Title: SAUSA300_2260 Inositol monophosphatase family protein in Staphylococcus aureus

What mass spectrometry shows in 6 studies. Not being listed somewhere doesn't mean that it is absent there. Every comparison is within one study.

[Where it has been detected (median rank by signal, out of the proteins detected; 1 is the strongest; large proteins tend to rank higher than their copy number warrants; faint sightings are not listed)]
* cultured cells	no. 890 of 1500 (5 studies, 720 to 1200)

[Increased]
* 16 h vs 3 h of growth, in cells of Staphylococcus aureus USA300 LAC grown in TSB: 1.8x (n=4)
* cefazolin (16 µg/mL) vs untreated, in Staphylococcus aureus USA300 JE2 cultures in BHI broth: 2.3x (n=3)